**PE 18:1_20:3**

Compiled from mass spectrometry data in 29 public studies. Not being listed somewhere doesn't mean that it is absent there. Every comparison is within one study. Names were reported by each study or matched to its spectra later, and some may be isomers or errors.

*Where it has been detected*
liver (Mus musculus); 3 studies
blood plasma (Homo sapiens); 2 studies
A549 cells (Homo sapiens); 2 studies
MDA-MB-231 cells (Homo sapiens); 2 studies
PANC-1 cells (Homo sapiens); 2 studies
MIA PaCa-2 cells (Homo sapiens); 2 studies
Hep3B cells (Homo sapiens); 2 studies
basal ganglia (Mus musculus); 2 studies
cerebellum (Mus musculus); 2 studies
cerebral cortex (Mus musculus); 2 studies
hippocampus (Mus musculus); 2 studies
hypothalamus (Mus musculus); 2 studies
medulla (Mus musculus); 2 studies
midbrain (Mus musculus); 2 studies
olfactory bulb (Mus musculus); 2 studies
pons (Mus musculus); 2 studies
thalamus (Mus musculus); 2 studies
heart (Mus musculus); 2 studies
HEK293 cells (Homo sapiens); 1 study
iPSC-derived cardiomyocytes (Homo sapiens); 1 study
tongue (Homo sapiens); 1 study
dedifferentiated liposarcoma cells (Homo sapiens); 1 study
subcutaneous adipose tissue (Homo sapiens); 1 study
visceral adipose tissue (Homo sapiens); 1 study
A549 cells (Homo sapiens with Rickettsia parkeri); 1 study
U2OS cells (Homo sapiens); 1 study
MCF-7 cells (Homo sapiens); 1 study
T-47D cells (Homo sapiens); 1 study
RCC4 cells (Homo sapiens); 1 study
adrenal gland (Mus musculus); 1 study
brown adipose tissue (Mus musculus); 1 study
testis (Mus musculus); 1 study
bone marrow-derived macrophages (Mus musculus); 1 study
embryonic fibroblasts (Mus musculus); 1 study
KPC cells (Mus musculus); 1 study
tumor allograft (Mus musculus); 1 study
spleen (Myotis lucifugus); 1 study
spleen (Myotis lucifugus with Pseudogymnoascus destructans); 1 study
white adipose tissue (Myotis lucifugus); 1 study

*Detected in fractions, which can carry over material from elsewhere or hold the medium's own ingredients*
skeletal muscle, mitochondria (Mus musculus); 1 study

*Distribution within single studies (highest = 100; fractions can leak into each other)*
Mus musculus: hypothalamus 100, medulla 100, pons 91, basal ganglia 74, down to cerebellum 27

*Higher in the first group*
Fads2 knockout vs wild type — adrenal gland of 8-10 week old male C57BL/6J mice — 6.1x (n=3)
TLR2 ligand (48 h) vs untreated — bone marrow-derived macrophages from male C57BL/6J mice — 2.8x (n=4)
TLR7 ligand (48 h) vs untreated — bone marrow-derived macrophages from male C57BL/6J mice — 2.3x (n=4)
TLR9 ligand (48 h) vs untreated — bone marrow-derived macrophages from male C57BL/6J mice — 3.1x (n=4)
TLR9 ligand (48 h) vs no ligand, both preloaded with acetylated LDL — bone marrow-derived macrophages from male C57BL/6J mice — quantified only in TLR9 + AcLDL (n=4)
TLR2 ligand (48 h) vs untreated — bone marrow-derived macrophages differentiated in culture from C57BL/6J mice — 1.7x (n=4)
TLR7 ligand (48 h) vs untreated — bone marrow-derived macrophages differentiated in culture from C57BL/6J mice — 1.9x (n=4)
TLR9 ligand (48 h) vs untreated — bone marrow-derived macrophages differentiated in culture from C57BL/6J mice — 1.7x (n=4)
TLR2 ligand (48 h) vs untreated — bone marrow-derived macrophages from C57BL/6J mice — 1.5x (n=4)
interferon-gamma vs untreated, in IFNAR knockout cells — bone marrow-derived macrophages from C57BL/6J mice, IFNAR knockout — 1.7x (n=4)
TLR4 ligand vs untreated, in IFNAR knockout cells — bone marrow-derived macrophages from C57BL/6J mice, IFNAR knockout — 1.5x (n=4)
chronic 10% CCl4 vs olive oil control — liver of adult male mice — 1.5x (n=6)
palbociclib (200 nM, 7 days) vs DMSO — human MCF-7 breast cancer cells — 2.1x (n=4)
giredestrant plus palbociclib (7 days) vs DMSO — human MCF-7 breast cancer cells — 1.8x (n=4)
giredestrant (1 nM, 7 days) vs DMSO — human T-47D breast cancer cells — 1.5x (n=4)
palbociclib (200 nM, 7 days) vs DMSO — human T-47D breast cancer cells — 2x (n=4)
giredestrant plus palbociclib (7 days) vs DMSO — human T-47D breast cancer cells — 2.7x (n=4)
Fads2 knockout vs wild type — testis of 8-10 week old male C57BL/6J mice — 9x (n=3)

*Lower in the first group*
TLR3 ligand (24 h) vs untreated — bone marrow-derived macrophages differentiated in culture from C57BL/6J mice — 2x (n=4)
TLR3 ligand (48 h) vs untreated — bone marrow-derived macrophages differentiated in culture from C57BL/6J mice — 2.5x (n=4)
TLR3 ligand (48 h) vs untreated — bone marrow-derived macrophages from C57BL/6J mice — 1.6x (n=4)
TLR3 ligand vs untreated — bone marrow-derived macrophages from C57BL/6J mice, wild-type — 1.6x (n=4)
Fads2 knockout vs wild type — liver of 8-10 week old male C57BL/6J mice — 1.7x (n=3)

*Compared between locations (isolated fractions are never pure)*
cerebellum vs cerebral cortex — brain regions of 92-week-old wild-type C57BL/6N mice — 3.4x lower (n=16)